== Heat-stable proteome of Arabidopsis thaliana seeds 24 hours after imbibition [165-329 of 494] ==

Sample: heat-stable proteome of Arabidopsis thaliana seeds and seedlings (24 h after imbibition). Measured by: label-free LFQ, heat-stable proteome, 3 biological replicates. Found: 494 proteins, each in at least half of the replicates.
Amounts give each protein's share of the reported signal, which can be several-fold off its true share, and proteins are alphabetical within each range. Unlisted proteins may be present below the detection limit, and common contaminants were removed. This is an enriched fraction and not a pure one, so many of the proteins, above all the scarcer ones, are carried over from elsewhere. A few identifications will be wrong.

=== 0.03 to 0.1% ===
gene	protein_name
ACBP6	Acyl-CoA-binding domain-containing protein 6
ACP3	Acyl carrier protein 3, chloroplastic
AIR12	Auxin-induced in root cultures protein 12
AKR2B	Ankyrin repeat domain-containing protein 2B
AMC4	Metacaspase-4
APA2	Aspartic proteinase A2
APXS	L-ascorbate peroxidase S, chloroplastic/mitochondrial
At1g02700	unknown protein
At1g07645	dessication-induced 1VOC superfamily protein
AT1G07930	GTP binding Elongation factor Tu family protein
AT1G11360	Adenine nucleotide alpha hydrolases-like superfamily protein
At1g13930	Nodulin-related protein 2
AT1G29850	double-stranded DNA-binding family protein
At1g32710	Putative cytochrome c oxidase subunit 6b-like
AT1G78150	unknown protein
At2g15010	Probable thionin-2.3
At2g20760	Clathrin light chain 1
At2g23120	Late embryogenesis abundant protein, group 6
At2g25970	KH domain-containing protein
At2g35010	Thioredoxin O1, mitochondrial
AT3G04710	ankyrin repeat family protein
At3g15360	Thioredoxin M4, chloroplastic
At3g45310	Thiol protease aleurain-like
At3g49470	Nascent polypeptide-associated complex subunit alpha-like protein 2
AT4G38810.2	Calcium-binding EF-hand family protein
AT5G01300	PEBP (phosphatidylethanolamine-binding protein) family protein
At5g40420	Oleosin 21.2 kDa
At5g56260	Putative 4-hydroxy-4-methyl-2-oxoglutarate aldolase 3
ATX1	Copper transport protein ATX1
BOB1	Protein BOBBER 1
CLC2	Clathrin light chain 2
CML14	Probable calcium-binding protein CML14
COX6B-1	Cytochrome c oxidase subunit 6b-1
CPN10-2	10 kDa chaperonin 2, chloroplastic
CPN60	Chaperonin CPN60, mitochondrial
CYS5	Cysteine proteinase inhibitor 5
ENO2	Bifunctional enolase 2/transcriptional activator
ENODL14	Early nodulin-like protein 14
ERD14	Dehydrin ERD14
FKBP15-2	Peptidyl-prolyl cis-trans isomerase FKBP15-2
FLA7	Fasciclin-like arabinogalactan protein 7
FLA8	Fasciclin-like arabinogalactan protein 8
GCP1	Germination-specific cysteine protease 1
HSP70-4/HSP70-18	Heat shock 70 kDa protein 4
HSP70-9	Heat shock 70 kDa protein 9, mitochondrial
LOS1	Elongation factor 2
LYM2	LysM domain-containing GPI-anchored protein 2
METK4	S-adenosylmethionine synthase 4
MOS11	Protein MODIFIER OF SNC1 11
MSRB2	Peptide methionine sulfoxide reductase B2, chloroplastic
NUP50A	Nuclear pore complex protein NUP50A
PAB8	Polyadenylate-binding protein 8
PATL2	Patellin-2
PCAP1	Plasma membrane-associated cation-binding protein 1
PDIL1-4	Protein disulfide isomerase-like 1-4
PDIL2-1	Protein disulfide-isomerase like 2-1
PER17	Peroxidase 17
PGK1	Phosphoglycerate kinase 1, chloroplastic
PMEI12	Pectinesterase inhibitor 12
PRF1	Profilin-1
PSBO1	Oxygen-evolving enhancer protein 1-1, chloroplastic
PUX5	Plant UBX domain-containing protein 5
RANBP1C	Ran-binding protein 1 homolog c
RBG4	Glycine-rich RNA-binding protein 4, mitochondrial
RD21B	Probable cysteine protease RD21B
RGGB	RGG repeats nuclear RNA binding protein B
RPL23AB/RPL23AA	Large ribosomal subunit protein uL23y
RPN10	26S proteasome non-ATPase regulatory subunit 4 homolog
SAL1	3'(2'),5'-bisphosphate nucleotidase 1
SKP1A	SKP1-like protein 1A
SSU1	3-isopropylmalate dehydratase small subunit 1
STIC2	Nucleoid-associated protein At2g24020, chloroplastic
STR18	Thiosulfate sulfurtransferase 18
SUMO2	Small ubiquitin-related modifier 2
TFCA	Tubulin-folding cofactor A
TIC40	Protein TIC 40, chloroplastic
TRXM2	Thioredoxin M2, chloroplastic

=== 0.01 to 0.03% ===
gene	name
APX1	L-ascorbate peroxidase 1, cytosolic
At1g03120	Late embryogenesis abundant protein 3
At1g15230	unknown protein
At1g19320	Pathogenesis-related thaumatin superfamily protein
At1g33040	Nascent polypeptide-associated complex subunit alpha-like protein 5
At1g47710	Serpin-ZX
At1g53240/At3g15020	Malate dehydrogenase 1, mitochondrial
AT1G65090	unknown protein
At2g18540	Vicilin-like seed storage protein At2g18540
At2g37660	Uncharacterized protein At2g37660, chloroplastic
At2g38870	Serine protease inhibitor, potato inhibitor I-type family protein
AT2G40570	initiator tRNA phosphoribosyl transferase family protein
At3g05260	Glucose and ribitol dehydrogenase homolog 2
At3g51890	Clathrin light chain 3
At3g52300	ATP synthase subunit d, mitochondrial
At4g27530	unknown protein
AT4G36600.1	Late embryogenesis abundant (LEA) protein
AT4G38350.1	Patched family protein
AT4G39680	SAP domain-containing protein
AT4G39860	unknown protein
AT5G50700	hydroxysteroid dehydrogenase 1
At5g64430	Octicosapeptide/Phox/Bem1p family protein
ATTI4	Defensin-like protein 196
BIP2	Heat shock 70 kDa protein BIP2
CBSX1	CBS domain-containing protein CBSX1, chloroplastic
CCaP2	Cytosolic calcium-binding protein 2
CLPC1	Chaperone protein ClpC1, chloroplastic
CP29A	29 kDa ribonucleoprotein, chloroplastic
CP31B	RNA-binding protein CP31B, chloroplastic
CSP1	Cold shock protein 1
CSP4	Cold shock domain-containing protein 4
CUTA	Protein CutA, chloroplastic
CYN	Cyanate hydratase
CYP19-1	Peptidyl-prolyl cis-trans isomerase CYP19-1
CYS1	Cysteine proteinase inhibitor 1
CYS4	Cysteine proteinase inhibitor 4
CYTC-1	Cytochrome c-1
DSK2A	Ubiquitin domain-containing protein DSK2a
EIF2B	Eukaryotic translation initiation factor 2 subunit beta
FKBP12	Peptidyl-prolyl cis-trans isomerase FKBP12
FKBP15-1	Peptidyl-prolyl cis-trans isomerase FKBP15-1
GRF4	14-3-3-like protein GF14 phi
GRXS12	Monothiol glutaredoxin-S12, chloroplastic
GRXS15	Monothiol glutaredoxin-S15, mitochondrial
GRXS17	Monothiol glutaredoxin-S17
GSTF2/GSTF3	Glutathione S-transferase F2
HEL	Hevein-like preproprotein
HIPL1	HIPL1 protein
HSP70-5	Heat shock 70 kDa protein 5
HSP90-5	Heat shock protein 90-5, chloroplastic
I-2	Protein phosphatase inhibitor 2
ICL	Isocitrate lyase
LA1	La protein 1
LTP1	Non-specific lipid-transfer protein 1
LYM1	LysM domain-containing GPI-anchored protein 1
MBD11	Methyl-CpG-binding domain-containing protein 11
MBF1A	Multiprotein-bridging factor 1a
MDH1	Malate dehydrogenase 1, cytoplasmic
MFDX2	Adrenodoxin-like protein 2, mitochondrial
Mge1	GrpE protein homolog 1, mitochondrial
MRSA2	Peptide methionine sulfoxide reductase A2
MS1/MS2	5-methyltetrahydropteroyltriglutamate--homocysteine methyltransferase 1
NRP1	NAP1-related protein 1
NUP50B	Nuclear pore complex protein NUP50B
PARP3	Protein ADP-ribosyltransferase PARP3
PDIL1-3	Protein disulfide isomerase-like 1-3
PFD1	Prefoldin subunit 1
PFD4	Prefoldin subunit 4
PFD5	Prefoldin subunit 5
PFD6	Prefoldin subunit 6
PGK3	Phosphoglycerate kinase 3, cytosolic
PRF2	Profilin-2
PSBQ1	Oxygen-evolving enhancer protein 3-1, chloroplastic
PUX4	Plant UBX domain-containing protein 4
PUX8	Plant UBX domain-containing protein 8
RBG3	Glycine-rich RNA-binding protein 3, mitochondrial
RGGA	RGG repeats nuclear RNA binding protein A
RPN13	26S proteasome regulatory subunit RPN13
RPP2D	Large ribosomal subunit protein P2w
RPP3B	Large ribosomal subunit protein P3y
SCPL20	Serine carboxypeptidase-like 20
SEC31B	Protein transport protein SEC31 homolog B
SPR1	Protein SPIRAL1
TCTP1	Translationally-controlled tumor protein 1
TIL	Temperature-induced lipocalin-1
TIM	Triosephosphate isomerase, chloroplastic
UMK3	UMP-CMP kinase 3
VHA-E1/VHA-E3	V-type proton ATPase subunit E1